== BTBD2 (BTB/POZ domain-containing protein 2) in Homo sapiens [Q9BX70] ==

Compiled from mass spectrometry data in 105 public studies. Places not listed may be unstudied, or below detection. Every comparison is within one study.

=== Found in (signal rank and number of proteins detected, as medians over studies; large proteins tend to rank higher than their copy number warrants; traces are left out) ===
- renal proximal tubular epithelial cells (Homo sapiens with BK polyomavirus) — #2500 of 7500 (1 study)
- renal proximal tubular epithelial cells — #2600 of 7500 (1 study)
- RCC4 cells — #2600 of 6300 (1 study)
- skeletal muscle fibers — #2100 of 3200 (1 study)
- tumor pericytes — #3100 of 5600 (1 study)
- LS180 cells — #4400 of 11000 (1 study)
- urothelial cells — #3700 of 7500 (1 study)
- Flp-In T-REx 293 cells — #4000 of 8300 (1 study)
- urothelial cells (Homo sapiens with BK polyomavirus) — #3900 of 7500 (1 study)
- foreskin fibroblasts — #3900 of 7200 (1 study)
- embryoid bodies — #3900 of 7200 (1 study)
- embryonic stem cells — #4500 of 9300 (2 studies, 3700 to 5300)
- SH-SY5Y cells — #4500 of 9400 (3 studies, 3600 to 5300)
- cholangiocytes — #4100 of 7500 (1 study)
- Huh7 cells (Homo sapiens with Severe acute respiratory syndrome coronavirus 2) — #4200 of 7600 (1 study)
- Huh7 cells — #4200 of 7600 (1 study)
- HAP1 cells — #4400 of 7900 (2 studies, 4300 to 4500)
- HT-1080 cells — #4600 of 8500 (2 studies, 4000 to 5100)
- TIG-3 cells — #4000 of 6700 (1 study)
- KM12 cells — #4100 of 6700 (1 study)
- induced pluripotent stem cells — #4500 of 7900 (6 studies, 3000 to 5300)
- SK-N-BE(2) cells — #4400 of 7600 (1 study)
- Jurkat cells — #4400 of 7700 (3 studies, 3900 to 5500)
- T-REx-293 cells — #4800 of 8900 (1 study)
- MDA-MB-231 cells — #4100 of 6400 (1 study)
- MV4-11 cells — #4400 of 7400 (3 studies, 3900 to 6100)
- MCF-7 cells — #4600 of 8000 (2 studies, 3800 to 5500)
- HaCaT cells — #3900 of 5800 (1 study)
- iPSC-derived dopaminergic neurons — #4900 of 8800 (1 study)
- SW620 cells — #4400 of 7200 (1 study)
- hESC-derived organoids — #4400 of 7200 (1 study)
- 293T cells (Homo sapiens with Severe acute respiratory syndrome coronavirus 2) — #4600 of 7600 (1 study)
- glioblastoma — #4800 of 8300 (2 studies, 4000 to 5500)
- THP-1 cells — #4300 of 6700 (2 studies)
- 293T cells — #4600 of 7600 (1 study)
- prefrontal cortex — #4900 of 8500 (1 study)
- ARPE-19 cells — #4800 of 8300 (1 study)
- HEK293T cells — #4200 of 6300 (3 studies, 3200 to 5600)
- A-498 cells — #4600 of 7400 (1 study)
- cultured breast cell line — #4500 of 6900 (1 study)
- QBI-293 cells — #4600 of 7000 (1 study)
- HEK293 cells — #5300 of 9100 (4 studies, 3100 to 6100)
- HFFF-TERT fibroblasts (Homo sapiens with human cytomegalovirus) — #4800 of 7300 (1 study)
- liver sinusoidal endothelial cells — #4600 of 6800 (1 study)
- HT-29 cells — #4800 of 7100 (2 studies, 4700 to 4800)
- IMR-90 cells — #5000 of 7500 (1 study)
- iPSC-derived macrophages — #5500 of 9100 (1 study)
- EBC-1 cells — #4900 of 7100 (1 study)
- HCT116 cells — #5200 of 7800 (5 studies, 4400 to 6500)
- PC-3 cells — #5600 of 9000 (1 study)
- melanoma cells — #5100 of 7400 (1 study)
- MIA PaCa-2 cells — #5200 of 7800 (2 studies, 4400 to 6000)
- D283 Med cells — #5800 of 9600 (1 study)
- LNCaP cells — #5600 of 8800 (1 study)
- lymphoma cell lines — #5800 of 9100 (1 study)
- Flp-In 293 cells — #5300 of 7700 (1 study)
- head and neck squamous cell carcinoma tumor — #5900 of 9200 (1 study)
- kidney tubular epithelial cells — #5900 of 9200 (1 study)
- A375 cells — #5800 of 9000 (1 study)
- A549 cells — #5400 of 7800 (2 studies, 4300 to 6600)
- prostate cancer cells — #6300 of 9600 (1 study)
- NCI-H660 cells — #6500 of 9500 (1 study)
- 1321N1 cells — #7100 of 11000 (1 study)
- MDA-MB-468 cells — #7200 of 11000 (1 study)

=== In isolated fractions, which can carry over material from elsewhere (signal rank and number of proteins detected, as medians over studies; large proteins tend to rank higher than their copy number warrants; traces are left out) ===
- HEK293T cells, microsomes — #1900 of 6400 (1 study)

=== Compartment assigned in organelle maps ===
- high-density nucleosol, including ribosome — MCF7 cells, U251 cells
- nucleus (UniProt gives cytoplasm) — NCI-H1975 cells
- cytosol — NCI-H727 cells
- golgi apparatus (UniProt gives cytoplasm) — HEK293 cells

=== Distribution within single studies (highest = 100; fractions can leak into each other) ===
- pleura cancer cell lines 100, thyroid cancer cells 74, central nervous system cancer cell lines 74, biliary tract cancer cell lines 71, down to haematopoietic and lymphoid cancer cell lines 38
- HCC1419 cells 100, CAL-51 cells 89, MDA-MB-157 cells 82, MCF7 cells 76, down to BT-20 cells 46
- MDA-MB-453 cells 100, HCC1599 cells 74, SUM185PE cells 73, BT-549 cells 70, down to HCC2157 cells 57
- RKO cells 100, induced pluripotent stem cells 77, HT-29 cells 29
- fractions of HEK293T cells: microsomes 100, REEP5-positive ER membrane vesicles 68, whole 34
- fractions of HEK293T cells: microsomes 100, SEC61b-positive ER membrane vesicles 56, whole 31

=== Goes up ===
- patient-derived GNS166 glioma stem cells cultured as adherent neural stem cell cultures | 5 µM FRB56 vs untreated | 1.5-fold (n=4)
- human HEK293 cells | MFN2-FLAG re-expression vs MFN2 knockout | 1.6-fold (n=5)
- human HEK293T cells | MLN4924 (2 µM, 24 h) vs DMSO | 2.3-fold (n=3)
- human HEK293T cells | chronic heat stress 39 °C for 4 days vs 37 °C, wild type | 1.8-fold (n=3)
- human HFFF-TERT fibroblasts | MG132 (from 2 h after infection) vs no MG132, in vaccinia virus infection at 12 h | 1.6-fold (n=3)
- human hiPSC-derived Ngn2-induced neurons vs human hiPSCs | Ngn2-induced neurons (18 days) vs hiPSCs | 2-fold (n=2)
- human PANC-1 pancreatic cancer cells | RMC-7977 (24 h) vs DMSO | 1.6-fold (n=3)
- human PANC-1 pancreatic cancer cells | RMC-7977 (168 h) vs DMSO | 1.6-fold (n=3)
- human PC3 prostate cancer cells vs human RWPE-1 benign prostate epithelial cells | PC3 prostate cancer cells vs benign RWPE-1 cells, both in MEM | 1.7-fold (n=3)

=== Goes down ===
- human A549 cells | influenza A virus infection (18 h) vs mock | quantified only in mock (n=3)
- cultured human cells | covalent PIN1 inhibitor CL41 vs DMSO | 1.4-fold (n=2)
- cultured human cells | FBL knockdown vs scrambled control, 96 h | 1.5-fold (n=3)
- human gingival fibroblasts cultured in vitro | HSV-1 infection 36 h vs 0 h | 1.5-fold (n=3)
- human gingival fibroblasts cultured in vitro | HSV-1 infection 48 h vs 0 h | 1.6-fold (n=3)
- human HCT116 cells with auxin-inducible degron-tagged UPF1 | auxin-induced UPF1 depletion (24 h) vs DMSO | 1.7-fold (n=4)
- human HEK293 cells | BI03058451 (1 µM, 24 h) vs DMSO | 1.6-fold (n=3)
- human HEK293 cells | cycloheximide (100 µg/ml, 24 h) vs DMSO | 1.7-fold (n=3)
- human HEK293 cells | CC-885 (1 µM, 24 h) vs DMSO | 1.4-fold (n=3)
- human HEK293 cells | ATP5F1B knockout vs wild type | 1.5-fold (n=3)
- human HEK293 cells | SDHA knockout vs control | 1.7-fold (n=3)
- human HEK cells with inducible His-tagged SPG7 | doxycycline-induced SPG7 E409Q vs uninduced (DMSO) | 2-fold (n=5)
- human HFFF-TERT fibroblasts | vaccinia virus 8 h vs 18 h mock | 1.4-fold (n=3)
- human HFFF-TERT fibroblasts | vaccinia virus 12 h vs 18 h mock | 1.5-fold (n=3)
- human HFFF-TERT fibroblasts | vaccinia virus 18 h vs 18 h mock | 1.5-fold (n=3)
- decellularized extracellular matrix deposited by iPSC-derived cardiac fibroblasts | pro-fibrotic conditions (no bFGF, higher seeding density) vs control (bFGF) | 3.9-fold (n=3)
- human KOLF2.1J iPSCs differentiated into neurons in culture | day 3 of neuronal differentiation vs undifferentiated iPSCs | 1.6-fold (n=5)
- human KOLF2.1J iPSCs differentiated into neurons in culture | day 7 of neuronal differentiation vs undifferentiated iPSCs | 2.5-fold (n=5)
- human KOLF2.1J iPSCs differentiated into neurons in culture | day 10 of neuronal differentiation vs undifferentiated iPSCs | 1.9-fold (n=5)
- human KOLF2.1J iPSCs differentiated into neurons in culture | day 14 of neuronal differentiation vs undifferentiated iPSCs | 2.1-fold (n=5); this study has 2 more such comparisons
- human Ff-I01 iPSCs differentiated into hepatocyte-like cells in 2D culture | day 7 of differentiation vs day 0 iPSCs | 1.8-fold (n=3)
- human Ff-I01 iPSCs differentiated into hepatocyte-like cells in 2D culture | day 9 of differentiation vs day 0 iPSCs | 1.4-fold (n=3)
- human Ff-I01 iPSCs differentiated into hepatocyte-like cells in 2D culture | day 11 of differentiation vs day 0 iPSCs | 1.5-fold (n=3)
- human Ff-I01 iPSCs differentiated into hepatocyte-like cells in 2D culture | day 13 of differentiation vs day 0 iPSCs | 1.7-fold (n=3); this study has 2 more such comparisons
- human Jurkat T cells | activation for 18 h vs unstimulated | 1.6-fold (n=3)
- human KGN granulosa tumor cells | PUM2 siRNA vs non-targeting siRNA | 1.5-fold (n=3)
- immortalized human KM155C25 skeletal muscle satellite cells | differentiation day 1 (24 h) vs proliferating myoblasts (day -1) | 1.5-fold (n=3)
- human LNCaP cells | compound T (48 h) vs DMSO | 2.7-fold (n=3)
- human MIA PaCa-2 pancreatic cancer cells | JPH203 vs untreated | 1.6-fold (n=3)
- pancreatic cells differentiated in vitro from human embryonic stem cell line HUES8 | day 59 duct-like organoids vs day 13 pancreatic progenitors | 1.4-fold (n=3)
- human PC3 cells | compound T (48 h) vs DMSO | 2.1-fold (n=3)
- human SH-SY5Y neuroblastoma cells | retinoic acid then retinoic acid plus TPA in 10% FBS for 6 days vs undifferentiated | 2.1-fold (n=3)
- human U251 glioblastoma cells under continuous temozolomide treatment | temozolomide for 3 days vs untreated | 2-fold (n=5)
- human U251 glioblastoma cells under continuous temozolomide treatment | temozolomide for 6 days vs untreated | 2.6-fold (n=5)
- human U251 glioblastoma cells under continuous temozolomide treatment | temozolomide for 10 days vs untreated | 1.7-fold (n=5)
- human U251 glioblastoma cells under continuous temozolomide treatment | temozolomide for 21 days vs untreated | 1.7-fold (n=5)
- human WI-38 fibroblast cells | aging vs control | 1.6-fold

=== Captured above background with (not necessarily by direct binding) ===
- streptavidin pull-downs of biotinylated proteins from human RPE1 cells stably expressing mCherry-p62 | miniTurbo-mCherry-p62 proximity labelling vs mCherry-p62 without miniTurbo | 2.3-fold (n=4)
- pull-downs from nuclear and chromatin lysates of human THP-1 cells | CDK11 pull-down vs rabbit IgG, DMSO-treated cells | quantified only in CDK11 DMSO (n=3)
- pull-downs from nuclear and chromatin lysates of human THP-1 cells | CDK11 pull-down vs rabbit IgG, OTS964-treated cells | quantified only in CDK11 OTS964 (n=3)
- immunoprecipitates from human U2OS cells | MCL1 pull-down vs control IgG, in control siRNA cells | quantified only in MCL1 IP, control siRNA (n=3)
- immunoprecipitates from human U2OS cells | MCL1 pull-down vs control IgG, in HUWE1 siRNA cells | quantified only in MCL1 IP, HUWE1 knockdown (n=3)

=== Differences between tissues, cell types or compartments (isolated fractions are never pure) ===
- Homo sapiens CD4+ T cells | nucleus vs cytosol, resting cells | 3-fold lower (n=3)
- Homo sapiens CD4+ T cells | membrane/organelle fraction vs cytosol, resting cells | 2-fold lower (n=3)
- Homo sapiens | cultured fibroblasts vs cultured keratinocytes | quantified only in fibroblasts (n=5)
- human HEK293T cells expressing cleavable epitope-tagged REEP5 | microsomes vs cell lysate | 2.9-fold higher (n=3)
- human HEK293T cells expressing cleavable epitope-tagged SEC61b | microsomes vs cell lysate | 2.9-fold higher (n=3)
- Homo sapiens | HepG2 cells vs PH5CH hepatocytes | 3.6-fold lower (n=3)
- Homo sapiens | HT-29 cells vs iPSCs | 2.6-fold lower (n=3)